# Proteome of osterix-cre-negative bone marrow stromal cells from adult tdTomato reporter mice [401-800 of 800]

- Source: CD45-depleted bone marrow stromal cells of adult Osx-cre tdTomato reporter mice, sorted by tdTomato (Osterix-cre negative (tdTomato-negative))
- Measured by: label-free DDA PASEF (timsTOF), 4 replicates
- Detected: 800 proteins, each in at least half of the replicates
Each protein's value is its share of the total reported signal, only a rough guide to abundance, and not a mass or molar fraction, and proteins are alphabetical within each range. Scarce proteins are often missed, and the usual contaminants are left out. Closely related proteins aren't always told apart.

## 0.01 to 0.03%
Alanine--tRNA ligase, cytoplasmic (Aars1) [Q8BGQ7]; 3-ketoacyl-CoA thiolase, mitochondrial (Acaa2) [Q8BWT1]; Acetyl-CoA acetyltransferase, mitochondrial (Acat1) [Q8QZT1]; Low molecular weight phosphotyrosine protein phosphatase (Acp1) [Q9D358]; Actin-like protein 6A (Actl6a) [Q9Z2N8]; Alpha-actinin-1 (Actn1) [Q7TPR4]; Alcohol dehydrogenase class-3 (Adh5) [P28474]; Adenylosuccinate synthetase isozyme 1 (Adss1) [P28650]; Adenylosuccinate synthetase isozyme 2 (Adss2) [P46664]; Activator of 90 kDa heat shock protein ATPase homolog 1 (Ahsa1) [Q8BK64]; A-kinase anchor protein 12 (Akap12) [Q9WTQ5]; 4-trimethylaminobutyraldehyde dehydrogenase (Aldh9a1) [Q9JLJ2]; Fructose-bisphosphate aldolase B (Aldob) [Q91Y97]; Angiopoietin-related protein 3 (Angptl3) [Q9R182]; AP-1 complex subunit beta-1 (Ap1b1) [O35643]; Apoptosis inhibitor 5 (Api5) [O35841]; Sodium/potassium-transporting ATPase subunit alpha-1 (Atp1a1) [Q8VDN2]; ATP synthase F(1) complex subunit gamma, mitochondrial (Atp5f1c) [Q91VR2]; ATP synthase F(0) complex subunit e, mitochondrial (Atp5me) [Q06185]; ATP synthase F(0) complex subunit g, mitochondrial (Atp5mg) [Q9CPQ8]; Betaine--homocysteine S-methyltransferase 1 (Bhmt) [O35490]; Bleomycin hydrolase (Blmh) [Q8R016]; Mitotic checkpoint protein BUB3 (Bub3) [Q9WVA3]; eIF5-mimic protein 2 (Bzw1) [Q9CQC6]; Calcyclin-binding protein (Cacybp) [Q9CXW3]; Cullin-associated NEDD8-dissociated protein 1 (Cand1) [Q6ZQ38]; F-actin-capping protein subunit alpha-2 (Capza2) [P47754]; Caspase-3 (Casp3) [P70677].
Chromobox protein homolog 1 (Cbx1) [P83917]; Chromobox protein homolog 5 (Cbx5) [Q61686]; Cell division cycle and apoptosis regulator protein 1 (Ccar1) [Q8CH18]; Coiled-coil domain containing 168 (Ccdc168) [A0A571BEV2]; CD44 antigen (Cd44) [P15379]; Leukocyte surface antigen CD47 (Cd47) [Q61735]; Cadherin-11 (Cdh11) [P55288]; Cadherin-13 (Cdh13) [Q9WTR5]; Cadherin-2 (Cdh2) [P15116]; Cadherin-6 (Cdh6) [P97326]; Chromodomain-helicase-DNA-binding protein 4 (Chd4/Chd5) [Q6PDQ2]; Clathrin light chain A (Clta) [O08585]; UMP-CMP kinase (Cmpk1) [Q9DBP5]; Contactin-1 (Cntn1) [P12960]; Coronin-1C (Coro1c) [Q9WUM4]; Coronin-7 (Coro7) [Q9D2V7]; Cytochrome c oxidase subunit 4 isoform 1, mitochondrial (Cox4i1) [P19783]; Cleavage and polyadenylation specificity factor subunit 6 (Cpsf6) [Q6NVF9]; C-terminal-binding protein 1 (Ctbp1) [O88712]; Transcriptional repressor CTCF (Ctcf) [Q61164]; CYFIP-related Rac1 interactor B (Cyrib) [Q921M7]; Dystroglycan 1 (Dag1) [Q62165]; DAZ-associated protein 1 (Dazap1) [Q9JII5]; ATP-dependent RNA helicase DDX1 (Ddx1) [Q91VR5]; Probable ATP-dependent RNA helicase DDX17 (Ddx17) [Q501J6]; Nucleolar RNA helicase 2 (Ddx21) [Q9JIK5]; Dihydrofolate reductase (Dhfr) [P00375]; Dihydrolipoyllysine-residue succinyltransferase component of 2-oxoglutarate dehydrogenase complex, mitochondrial (Dlst) [Q9D2G2].
DnaJ homolog subfamily C member 9 (Dnajc9) [Q91WN1]; DNA (cytosine-5)-methyltransferase 1 (Dnmt1) [P13864]; Dipeptidyl peptidase 3 (Dpp3) [Q99KK7]; Dihydropyrimidinase-related protein 2 (Dpysl2) [O08553]; Destrin (Dstn) [Q9R0P5]; EF-hand domain-containing protein D2 (Efhd2) [Q9D8Y0]; 116 kDa U5 small nuclear ribonucleoprotein component (Eftud2) [O08810]; Eukaryotic translation initiation factor 1A, X-chromosomal (Eif1ax/Eif1a) [Q8BMJ3]; Eukaryotic translation initiation factor 2 subunit 3, X-linked (Eif2s3x/Eif2s3y) [Q9Z0N1]; Eukaryotic translation initiation factor 3 subunit A (Eif3a) [P23116]; Eukaryotic translation initiation factor 3 subunit F (Eif3f) [Q9DCH4]; Eukaryotic translation initiation factor 3 subunit K (Eif3k) [Q9DBZ5]; Eukaryotic translation initiation factor 3 subunit M (Eif3m) [Q99JX4]; Eukaryotic translation initiation factor 4E (Eif4e) [P63073]; Eukaryotic translation initiation factor 4H (Eif4h) [Q9WUK2]; Eukaryotic translation initiation factor 5A-1 (Eif5a/Eif5a2) [P63242]; Eukaryotic translation initiation factor 6 (Eif6) [O55135]; Extended synaptotagmin-1 (Esyt1) [Q3U7R1]; Electron transfer flavoprotein subunit alpha, mitochondrial (Etfa) [Q99LC5]; Electron transfer flavoprotein subunit beta (Etfb) [Q9DCW4]; rRNA 2'-O-methyltransferase fibrillarin (Fbl) [P35550]; Fermitin family homolog 3 (Fermt3) [Q8K1B8]; Fibromodulin (Fmod) [P50608]; Galactokinase (Galk1) [Q9R0N0]; Glutaredoxin-3 (Glrx3) [Q9CQM9]; Glutamate dehydrogenase 1, mitochondrial (Glud1) [P26443]; Glutathione peroxidase 1 (Gpx1) [P11352]; Gelsolin (Gsn) [P13020].
Glutathione reductase, mitochondrial (Gsr) [P47791]; H-2 class I histocompatibility antigen, K-Q alpha chain (H2-K1) [P14428]; Trifunctional enzyme subunit beta, mitochondrial (Hadhb) [Q99JY0]; Histone deacetylase 1 (Hdac1) [O09106]; Heterogeneous nuclear ribonucleoprotein D-like (Hnrnpdl) [Q9Z130]; Heterogeneous nuclear ribonucleoprotein H2 (Hnrnph2) [P70333]; Heterogeneous nuclear ribonucleoprotein Q (Hnrnpr) [Q8VHM5]; Haptoglobin (Hp) [Q61646]; 4-hydroxyphenylpyruvate dioxygenase (Hpd) [P49429]; Heat shock 70 kDa protein 1A (Hspa1a/Hspa1b) [Q61696]; Basement membrane-specific heparan sulfate proteoglycan core protein (Hspg2) [Q05793]; Hypoxia up-regulated protein 1 (Hyou1) [Q9JKR6]; Isocitrate dehydrogenase [NADP], mitochondrial (Idh2) [P54071]; Pro-interleukin-16 (Il16) [O54824]; Inosine-5'-monophosphate dehydrogenase 2 (Impdh2) [P24547]; Inositol-3-phosphate synthase 1 (Isyna1) [Q9JHU9]; Integrin alpha-IIb (Itga2b) [Q9QUM0]; Integrin beta-1 (Itgb1) [P09055]; BTB/POZ domain-containing protein KCTD12 (Kctd12) [Q6WVG3]; LIM and SH3 domain protein 1 (Lasp1) [Q61792]; L-lactate dehydrogenase B chain (Ldhb) [P16125]; Prolow-density lipoprotein receptor-related protein 1 (Lrp1) [Q91ZX7]; U6 snRNA-associated Sm-like protein LSm2 (Lsm2) [O35900]; Leukotriene A-4 hydrolase (Lta4h) [P24527]; Putative RNA-binding protein Luc7-like 2 (Luc7l2) [Q7TNC4]; Mitotic spindle assembly checkpoint protein MAD2A (Mad2l1) [Q9Z1B5]; Microtubule-associated protein RP/EB family member 1 (Mapre1) [Q61166]; S-adenosylmethionine synthase isoform type-2 (Mat2a) [Q3THS6].
Muscleblind-like protein 1 (Mbnl1/Mbnl2) [Q9JKP5]; DNA replication licensing factor MCM4 (Mcm4) [P49717]; Metastasis-associated protein MTA2 (Mta2) [Q9R190]; C-1-tetrahydrofolate synthase, cytoplasmic (Mthfd1) [Q922D8]; Myb-binding protein 1A (Mybbp1a) [Q7TPV4]; Myosin light chain 4 (Myl4) [P09541]; Asparagine--tRNA ligase, cytoplasmic (Nars1) [Q8BP47]; Nuclear autoantigenic sperm protein (Nasp) [Q99MD9]; Na(+)/H(+) exchange regulatory cofactor NHE-RF1 (Nherf1) [P70441]; Non-POU domain-containing octamer-binding protein (Nono) [Q99K48]; Nucleolar protein 56 (Nop56) [Q9D6Z1]; Nucleolar protein 58 (Nop58) [Q6DFW4]; NSFL1 cofactor p47 (Nsfl1c) [Q9CZ44]; Nuclear migration protein nudC (Nudc) [O35685]; Cleavage and polyadenylation specificity factor subunit 5 (Nudt21) [Q9CQF3]; 2-oxoglutarate dehydrogenase complex component E1 (Ogdh) [Q60597]; Platelet-activating factor acetylhydrolase IB subunit beta (Pafah1b1) [P63005]; Platelet-activating factor acetylhydrolase IB subunit alpha1 (Pafah1b3) [Q61205]; Protein-L-isoaspartate(D-aspartate) O-methyltransferase (Pcmt1) [P23506]; Programmed cell death 6-interacting protein (Pdcd6ip) [Q9WU78]; Protein disulfide-isomerase A4 (Pdia4) [P08003]; Platelet factor 4 (Pf4) [Q9Z126]; Phosphoribosylformylglycinamidine synthase (Pfas) [Q5SUR0]; Phosphoglucomutase-1 (Pgm1) [Q9D0F9]; Proteolipid protein 2 (Plp2) [Q9R1Q7]; Inorganic pyrophosphatase (Ppa1) [Q9D819]; Peptidyl-prolyl cis-trans isomerase D (Ppid) [Q9CR16]; Serine/threonine-protein phosphatase PP1-beta catalytic subunit (Ppp1cb) [P62141].
Serine/threonine-protein phosphatase 2A catalytic subunit alpha isoform (Ppp2ca/Ppp2cb) [P63330]; Serine/threonine-protein phosphatase 2A 55 kDa regulatory subunit B alpha isoform (Ppp2r2a/Ppp2r2b/Ppp2r2d) [Q6P1F6]; Peroxiredoxin-5, mitochondrial (Prdx5) [P99029]; Protein arginine N-methyltransferase 1 (Prmt1) [Q9JIF0]; Pre-mRNA-processing factor 19 (Prpf19) [Q99KP6]; Ribose-phosphate pyrophosphokinase 2 (Prps2) [Q9CS42]; Myeloblastin (Prtn3) [Q61096]; Phosphoserine aminotransferase (Psat1) [Q99K85]; Proteasome subunit beta type-2 (Psmb2) [Q9R1P3]; Proteasome subunit beta type-3 (Psmb3) [Q9R1P1]; Proteasome subunit beta type-7 (Psmb7) [P70195]; 26S proteasome regulatory subunit 4 (Psmc1) [P62192]; 26S proteasome regulatory subunit 6A (Psmc3) [O88685]; 26S proteasome non-ATPase regulatory subunit 1 (Psmd1) [Q3TXS7]; 26S proteasome non-ATPase regulatory subunit 11 (Psmd11) [Q8BG32]; 26S proteasome non-ATPase regulatory subunit 13 (Psmd13) [Q9WVJ2]; 26S proteasome non-ATPase regulatory subunit 4 (Psmd4) [O35226]; 26S proteasome non-ATPase regulatory subunit 8 (Psmd8) [Q9CX56]; Proteasome activator complex subunit 3 (Psme3) [P61290]; Polypyrimidine tract-binding protein 3 (Ptbp3) [Q8BHD7]; Serine/threonine-protein phosphatase 2A activator (Ptpa) [P58389]; Poly(U)-binding-splicing factor PUF60 (Puf60) [Q3UEB3]; Apoptosis-associated speck-like protein containing a CARD (Pycard) [Q9EPB4]; Pyrin and HIN domain-containing protein 1 (Pyhin1/Ifi214) [Q8BV49]; Ras-related protein Rab-1A (Rab1a) [P62821]; Ras-related protein Rab-5C (Rab5c) [P35278]; RNA-binding protein 14 (Rbm14) [Q8C2Q3]; Regulator of chromosome condensation (Rcc1) [Q8VE37].
Reticulocalbin-3 (Rcn3) [Q8BH97]; Ribonuclease inhibitor (Rnh1) [Q91VI7]; Replication protein A 70 kDa DNA-binding subunit (Rpa1) [Q8VEE4]; Replication protein A 14 kDa subunit (Rpa3) [Q9CQ71]; Large ribosomal subunit protein eL28 (Rpl28) [P41105]; Large ribosomal subunit protein eL32 (Rpl32) [P62911]; Large ribosomal subunit protein uL18 (Rpl5) [P47962]; Dolichyl-diphosphooligosaccharide--protein glycosyltransferase subunit 1 (Rpn1) [Q91YQ5]; Small ribosomal subunit protein eS17 (Rps17) [P63276]; Small ribosomal subunit protein uS12 (Rps23) [P62267]; RNA-splicing ligase RtcB homolog (Rtcb) [Q99LF4]; RuvB-like 1 (Ruvbl1) [P60122]; SUMO-activating enzyme subunit 1 (Sae1) [Q9R1T2]; SAP domain-containing ribonucleoprotein (Sarnp) [Q9D1J3]; Succinate dehydrogenase [ubiquinone] flavoprotein subunit, mitochondrial (Sdha) [Q8K2B3]; Septin-6 (Septin6) [Q9R1T4]; Septin-7 (Septin7) [O55131]; SERPINE1 mRNA-binding protein 1 (Serbp1) [Q9CY58]; Splicing factor 1 (Sf1) [Q64213]; Splicing factor 3B subunit 1 (Sf3b1) [Q99NB9]; Splicing factor 3B subunit 3 (Sf3b3) [Q921M3]; Adapter Sh3bgrl (Sh3bgrl) [Q9JJU8]; Serine hydroxymethyltransferase, mitochondrial (Shmt2) [Q9CZN7]; ADP/ATP translocase 1 (Slc25a4) [P48962]; SWI/SNF-related matrix-associated actin-dependent regulator of chromatin subfamily A member 4 (Smarca4) [Q3TKT4]; SWI/SNF-related matrix-associated actin-dependent regulator of chromatin subfamily A member 5 (Smarca5) [Q91ZW3]; Structural maintenance of chromosomes protein 1A (Smc1a) [Q9CU62]; Structural maintenance of chromosomes protein 2 (Smc2) [Q8CG48].
Structural maintenance of chromosomes protein 4 (Smc4) [Q8CG47]; U1 small nuclear ribonucleoprotein 70 kDa (Snrnp70) [Q62376]; U1 small nuclear ribonucleoprotein A (Snrpa) [Q62189]; U2 small nuclear ribonucleoprotein A' (Snrpa1) [P57784]; U1 small nuclear ribonucleoprotein C (Snrpc) [Q62241]; Small nuclear ribonucleoprotein Sm D2 (Snrpd2) [P62317]; Small nuclear ribonucleoprotein G (Snrpg) [P62309]; Sorting nexin-2 (Snx2) [Q9CWK8]; Sorcin (Sri) [Q6P069]; Serine/arginine-rich splicing factor 10 (Srsf10) [Q9R0U0]; Translocon-associated protein subunit alpha (Ssr1) [Q9CY50]; Translocon-associated protein subunit delta (Ssr4) [Q62186]; Serine-threonine kinase receptor-associated protein (Strap) [Q9Z1Z2]; SUN domain-containing protein 2 (Sun2) [Q8BJS4]; FACT complex subunit SPT16 (Supt16h) [Q920B9]; Tyrosine-protein kinase SYK (Syk) [P48025]; TFG protein (Tfg) [Q9Z1A1]; Transforming growth factor-beta-induced protein ig-h3 (Tgfbi) [P82198]; Thrombospondin-1 (Thbs1) [P35441]; TRAF-interacting protein with FHA domain-containing protein A (Tifa) [Q793I8]; Transmembrane emp24 domain-containing protein 10 (Tmed10) [Q9D1D4]; SUMO-activating enzyme subunit 2 (Uba2) [Q9Z1F9]; Ubiquitin-conjugating enzyme E2 variant 2 (Ube2v2/Ube2v1) [Q9D2M8]; Ubiquitin-fold modifier 1 (Ufm1) [P61961]; E3 ubiquitin-protein ligase UHRF1 (Uhrf1) [Q8VDF2]; Uridine 5'-monophosphate synthase (Umps) [P13439]; Ubiquitin carboxyl-terminal hydrolase 14 (Usp14) [Q9JMA1]; Ubiquitin carboxyl-terminal hydrolase 5 (Usp5) [P56399].
Vasodilator-stimulated phosphoprotein (Vasp) [P70460]; Non-selective voltage-gated ion channel VDAC2 (Vdac2) [Q60930]; Non-selective voltage-gated ion channel VDAC3 (Vdac3) [Q60931]; Exportin-1 (Xpo1) [Q6P5F9].

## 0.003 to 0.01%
Costars family protein ABRACL (Abracl) [Q4KML4]; Adenosine kinase (Adk) [P55264]; Adenylosuccinate lyase (Adsl) [P54822]; Adenylate kinase 2, mitochondrial (Ak2) [Q9WTP6]; Aldo-keto reductase family 1 member A1 (Akr1a1) [Q9JII6]; Annexin A11 (Anxa11) [P97384]; Annexin A2 (Anxa2) [P07356]; DNA repair nuclease/redox regulator APEX1 (Apex1) [P28352]; Adenine phosphoribosyltransferase (Aprt) [P08030]; Rho GTPase-activating protein 1 (Arhgap1) [Q5FWK3]; Actin-related protein 2/3 complex subunit 5-like protein (Arpc5l) [Q9D898]; ATP synthase peripheral stalk subunit b, mitochondrial (Atp5pb) [Q9CQQ7]; V-type proton ATPase catalytic subunit A (Atp6v1a) [P50516]; V-type proton ATPase subunit B, brain isoform (Atp6v1b2) [P62814]; Beta-2-microglobulin (B2m) [P01887]; Voltage-dependent calcium channel subunit alpha-2/delta-1 (Cacna2d1) [O08532]; Multifunctional protein CAD (Cad) [B2RQC6]; Calumenin (Calu) [O35887]; Hsp90 co-chaperone Cdc37 (Cdc37) [Q61081]; CUGBP Elav-like family member 2 (Celf2) [Q9Z0H4]; Cartilage intermediate layer protein 1 (Cilp) [Q66K08]; Clathrin interactor 1 (Clint1) [Q99KN9]; Coatomer subunit gamma-1 (Copg1/Copg2) [Q9QZE5]; Copine-1 (Cpne1) [Q8C166]; Copine-3 (Cpne3) [Q8BT60]; Cathepsin B (Ctsb) [P10605]; Cathepsin D (Ctsd) [P18242].
Aspartate--tRNA ligase, cytoplasmic (Dars1) [Q922B2]; Drebrin-like protein (Dbnl) [Q62418]; DNA damage-binding protein 1 (Ddb1) [Q3U1J4]; Dolichyl-diphosphooligosaccharide--protein glycosyltransferase 48 kDa subunit (Ddost) [O54734]; Probable ATP-dependent RNA helicase DDX46 (Ddx46) [Q569Z5]; ATP-dependent RNA helicase DHX15 (Dhx15) [O35286]; H/ACA ribonucleoprotein complex subunit DKC1 (Dkc1) [Q9ESX5]; Dihydrolipoyl dehydrogenase, mitochondrial (Dld) [O08749]; DnaJ homolog subfamily A member 2 (Dnaja2) [Q9QYJ0]; Eukaryotic translation initiation factor 3 subunit B (Eif3b) [Q8JZQ9]; Eukaryotic translation initiation factor 3 subunit E (Eif3e) [P60229]; Eukaryotic translation initiation factor 3 subunit H (Eif3h) [Q91WK2]; Eukaryotic translation initiation factor 3 subunit L (Eif3l) [Q8QZY1]; Endoplasmic reticulum resident protein 29 (Erp29) [P57759]; S-formylglutathione hydrolase (Esd) [Q9R0P3]; Vascular endothelial growth factor receptor 3 (Flt4) [P35917]; Glucose-6-phosphate 1-dehydrogenase X (G6pdx) [Q00612]; Neutral alpha-glucosidase AB (Ganab) [Q8BHN3]; Glycine--tRNA ligase (Gars1) [Q9CZD3]; Glyoxalase domain-containing protein 4 (Glod4) [Q9CPV4]; Beta-adrenergic receptor kinase 1 (Grk2/Grk3) [Q99MK8]; Glutathione S-transferase Mu 1 (Gstm1) [P10649]; Histidine--tRNA ligase, cytoplasmic (Hars1) [Q61035]; Hematopoietic lineage cell-specific protein (Hcls1) [P49710]; Homogentisate 1,2-dioxygenase (Hgd) [O09173]; Porphobilinogen deaminase (Hmbs) [P22907]; High mobility group protein B3 (Hmgb3) [O54879].
Heterogeneous nuclear ribonucleoprotein U-like protein 1 (Hnrnpul1) [Q8VDM6]; Heterochromatin protein 1-binding protein 3 (Hp1bp3) [Q3TEA8]; Isocitrate dehydrogenase [NAD] subunit alpha, mitochondrial (Idh3a) [Q9D6R2]; GTP-binding protein (Ifi47) [Q61635]; MICOS complex subunit Mic60 (Immt) [Q8CAQ8]; Inositol monophosphatase 1 (Impa1) [O55023]; Phosphatidylinositol 3,4,5-trisphosphate 5-phosphatase 1 (Inpp5d) [Q9ES52]; Importin-9 (Ipo9) [Q91YE6]; Integrin beta-2 (Itgb2) [P11835]; Integrin beta-3 (Itgb3) [O54890]; Lysine--tRNA ligase (Kars1) [Q99MN1]; Importin subunit alpha-1 (Kpna2) [P52293]; Lamin-B2 (Lmnb2) [P21619]; Leucine-rich PPR motif-containing protein, mitochondrial (Lrpprc) [Q6PB66]; Leucine-rich repeat-containing protein 59 (Lrrc59) [Q922Q8]; Cation-dependent mannose-6-phosphate receptor (M6pr) [P24668]; Mitogen-activated protein kinase 1 (Mapk1) [P63085]; MARCKS-related protein (Marcksl1) [P28667]; Methionine aminopeptidase 2 (Metap2) [O08663]; Malectin (Mlec) [Q6ZQI3]; Matrix metalloproteinase-9 (Mmp9) [P41245]; Unconventional myosin-Ic (Myo1c) [Q9WTI7]; Nicotinamide phosphoribosyltransferase (Nampt) [Q99KQ4]; N-acetylneuraminate-9-phosphate synthase (Nans) [Q99J77]; Condensin complex subunit 1 (Ncapd2) [Q8K2Z4]; NADH dehydrogenase [ubiquinone] 1 beta subcomplex subunit 10 (Ndufb10) [Q9DCS9]; NADH-ubiquinone oxidoreductase 75 kDa subunit, mitochondrial (Ndufs1) [Q91VD9].
Nuclear mitotic apparatus protein 1 (Numa1) [E9Q7G0]; Nuclear transport factor 2 (Nutf2) [P61971]; Ornithine aminotransferase, mitochondrial (Oat) [P29758]; Osteoclast-stimulating factor 1 (Ostf1) [Q62422]; Ubiquitin thioesterase OTUB1 (Otub1) [Q7TQI3]; Polyadenylate-binding protein 2 (Pabpn1) [Q8CCS6]; Serine/threonine-protein kinase PAK 2 (Pak2) [Q8CIN4]; Pyruvate dehydrogenase E1 component subunit beta, mitochondrial (Pdhb) [Q9D051]; Peptidoglycan recognition protein 1 (Pglyrp1) [O88593]; Phosphatidylinositol-binding clathrin assembly protein (Picalm) [Q7M6Y3]; Perilipin-3 (Plin3) [Q9DBG5]; Glucosidase 2 subunit beta (Prkcsh) [O08795]; Proteasome subunit beta type-8 (Psmb8) [P28063]; 26S proteasome regulatory subunit 7 (Psmc2) [P46471]; 26S proteasome regulatory subunit 10B (Psmc6) [P62334]; 26S proteasome non-ATPase regulatory subunit 12 (Psmd12) [Q9D8W5]; 26S proteasome non-ATPase regulatory subunit 7 (Psmd7) [P26516]; Tyrosine-protein phosphatase non-receptor type 6 (Ptpn6) [P29351]; Receptor-type tyrosine-protein phosphatase C (Ptprc) [P06800]; Receptor-type tyrosine-protein phosphatase gamma (Ptprg) [Q05909]; Glutamine--tRNA ligase (Qars1) [Q8BML9]; Sulfhydryl oxidase 1 (Qsox1) [Q8BND5]; Ras-related protein Rab-14 (Rab14) [Q91V41]; Rho-related GTP-binding protein RhoG (Rhog) [P84096]; Large ribosomal subunit protein uL2 (Rpl8) [P62918]; RNA transcription, translation and transport factor protein (RTRAF) [Q9CQE8]; Scaffold attachment factor B1 (Safb) [D3YXK2].
Sterol carrier protein 2 (Scp2) [P32020]; Succinate dehydrogenase [ubiquinone] iron-sulfur subunit, mitochondrial (Sdhb) [Q9CQA3]; Septin-11 (Septin11) [Q8C1B7]; Septin-2 (Septin2) [P42208]; Leukocyte elastase inhibitor A (Serpinb1a) [Q9D154]; Splicing factor 3A subunit 1 (Sf3a1) [Q8K4Z5]; Splicing factor 3B subunit 2 (Sf3b2) [Q3UJB0]; Sideroflexin-1 (Sfxn1) [Q99JR1]; SWI/SNF complex subunit SMARCC1 (Smarcc1/Smarcc2) [P97496]; SWI/SNF-related matrix-associated actin-dependent regulator of chromatin subfamily E member 1 (Smarce1) [O54941]; Staphylococcal nuclease domain-containing protein 1 (Snd1) [Q78PY7]; U5 small nuclear ribonucleoprotein 40 kDa protein (Snrnp40) [Q6PE01]; Small nuclear ribonucleoprotein-associated protein N (Snrpn/Snrpb) [P63163]; Spectrin alpha chain, non-erythrocytic 1 (Sptan1) [P16546]; Spectrin beta chain, non-erythrocytic 1 (Sptbn1) [Q62261]; Serrate RNA effector molecule homolog (Srrt) [Q99MR6]; Signal transducer and activator of transcription 1 (Stat1) [P42225]; Succinate--CoA ligase [ADP/GDP-forming] subunit alpha, mitochondrial (Suclg1) [Q9WUM5]; Surfeit locus protein 4 (Surf4) [Q64310]; Transcription elongation factor A protein 1 (Tcea1) [P10711]; Thyroid hormone receptor-associated protein 3 (Thrap3) [Q569Z6]; Transmembrane emp24 domain-containing protein 2 (Tmed2) [Q9R0Q3]; Tenascin (Tnc) [Q80YX1]; Transportin-1 (Tnpo1/Tnpo2) [Q8BFY9]; DNA topoisomerase 2-beta (Top2b) [Q64511]; Tropomyosin alpha-4 chain (Tpm4) [Q6IRU2]; Nucleoprotein TPR (Tpr) [F6ZDS4].
Translin (Tsn) [Q62348]; Tubulin beta-1 chain (Tubb1) [A2AQ07]; Twinfilin-2 (Twf2) [Q9Z0P5]; Thioredoxin domain-containing protein 17 (Txndc17) [Q9CQM5]; Thioredoxin-like protein 1 (Txnl1) [Q8CDN6]; Ubiquitin-conjugating enzyme E2 K (Ube2k) [P61087]; UDP-glucose:glycoprotein glucosyltransferase 1 (Uggt1) [Q6P5E4]; Cytochrome b-c1 complex subunit 7 (Uqcrb) [Q9D855]; Vacuolar protein sorting-associated protein 35 (Vps35) [Q9EQH3]; WD repeat- and FYVE domain-containing protein 4 (Wdfy4) [E9Q2M9].

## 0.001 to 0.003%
3-ketoacyl-CoA thiolase A, peroxisomal (Acaa1a/Acaa1b) [Q921H8]; cAMP-regulated phosphoprotein 19 (Arpp19/Ensa) [P56212]; Ubiquitin-like-conjugating enzyme ATG3 (Atg3) [Q9CPX6]; V-type proton ATPase subunit d 1 (Atp6v0d1) [P51863]; Macrophage-capping protein (Capg) [P24452]; Calpain-1 catalytic subunit (Capn1) [O35350]; CD177 antigen (Cd177) [Q8R2S8]; NADPH oxidase 2 (Cybb) [Q61093]; Dynactin subunit 2 (Dctn2) [Q99KJ8]; Dynamin-2 (Dnm2) [P39054]; Prolyl endopeptidase FAP (Fap) [P97321]; Integrin alpha-M (Itgam) [P05555]; DNA ligase 1 (Lig1) [P37913]; Neogenin (Neo1) [P97798]; 5'(3')-deoxyribonucleotidase, cytosolic type (Nt5c) [Q9JM14]; Nuclear pore membrane glycoprotein 210 (Nup210) [Q9QY81]; Programmed cell death protein 5 (Pdcd5) [P56812]; Bifunctional polynucleotide phosphatase/kinase (Pnkp) [Q9JLV6]; Pre-mRNA-processing-splicing factor 8 (Prpf8) [Q99PV0]; Glycogen phosphorylase, liver form (Pygl) [Q9ET01]; Radixin (Rdx) [P26043]; Replication protein A 32 kDa subunit (Rpa2) [Q62193]; Protein S100-A8 (S100a8) [P27005]; Serine/threonine-protein kinase 26 (Stk26/Stk24) [Q99JT2]; Serine/threonine-protein kinase 4 (Stk4/Stk3) [Q9JI11].

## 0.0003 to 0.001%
Cytoskeleton-associated protein 4 (Ckap4) [Q8BMK4]; Olfactomedin-4 (Olfm4) [Q3UZZ4].